# Oryza sativa Os02g0588500 (glycerophosphodiester phosphodiesterase)

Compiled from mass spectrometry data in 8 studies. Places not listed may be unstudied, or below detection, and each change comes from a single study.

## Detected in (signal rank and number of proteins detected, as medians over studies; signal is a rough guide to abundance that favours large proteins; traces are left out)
shoot (Oryza sativa with Rhizoctonia solani); rank 310 of 4300 (1 study)
shoot; rank 310 of 4300 (1 study)
seedling; rank 550 of 4200 (1 study)
leaf; rank 900 of 7700 (4 studies, 540 to 1200)
seed; rank 910 of 6000 (1 study)
cultured cells; rank 1100 of 1900 (1 study)

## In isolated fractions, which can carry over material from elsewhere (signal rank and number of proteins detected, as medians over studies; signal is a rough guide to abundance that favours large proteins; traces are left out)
etiolated seedling, plasma membrane; rank 25 of 1500 (1 study)
leaf sheath, plasma membrane; rank 34 of 1900 (1 study)
shoot, extracellular vesicles; rank 50 of 3900 (1 study)
shoot, extracellular vesicles (Oryza sativa with Rhizoctonia solani); rank 48 of 3300 (1 study)
leaf, plasma membrane; rank 39 of 2000 (1 study)

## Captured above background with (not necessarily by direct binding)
pull-down from GPX1-overexpressing line vs wild type [pull-downs from native extracts of 2-week-old rice seedlings]: 3.1× (n=3)